Negative-mode polar metabolites in particles from the deep chlorophyll maximum of a cyclonic eddy, North Pacific Subtropical Gyre

Particulate matter was filtered (0.2 µm) from the deep chlorophyll maximum inside a cyclonic eddy of the North Pacific Subtropical Gyre. Anionic metabolites were measured by targeted HILIC LC-MS in negative mode.

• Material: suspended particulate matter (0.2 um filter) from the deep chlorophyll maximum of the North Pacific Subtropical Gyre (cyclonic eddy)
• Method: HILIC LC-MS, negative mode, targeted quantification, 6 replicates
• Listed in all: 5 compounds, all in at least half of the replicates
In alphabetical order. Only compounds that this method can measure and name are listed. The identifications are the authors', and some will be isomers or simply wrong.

3-Sulfopropanediol; AMP; Isethionic acid; Malic acid; Taurine.

The detected set includes the phytoplankton-derived sulfonates taurine, isethionate and 3-sulfopropanediol, along with AMP and malic acid.